Arabidopsis thaliana AGO2 – Protein argonaute 2

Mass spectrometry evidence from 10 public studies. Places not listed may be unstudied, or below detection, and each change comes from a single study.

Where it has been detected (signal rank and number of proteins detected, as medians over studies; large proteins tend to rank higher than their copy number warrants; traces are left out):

- embryo	#1000 of 1900 (1 study)
- seed	#2300 of 7800 (1 study)
- root	#3800 of 7800 (2 studies, 3600 to 4000)
- leaf	#3000 of 4300 (1 study)
- seedling	#3600 of 5400 (2 studies, 3400 to 3900)
- whole plant	#6600 of 10000 (1 study)

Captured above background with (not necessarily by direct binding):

- AtGRP7 RNA-bait pull-down vs empty beads — pull-downs with beads from nucleoplasmic protein extract of Arabidopsis thaliana — 3.7-fold (n=4)
- PININ-TurboID vs TurboID-YFP control — streptavidin pull-downs from 10-day-old Arabidopsis thaliana seedlings — quantified only in PININ-TurboID (n=3)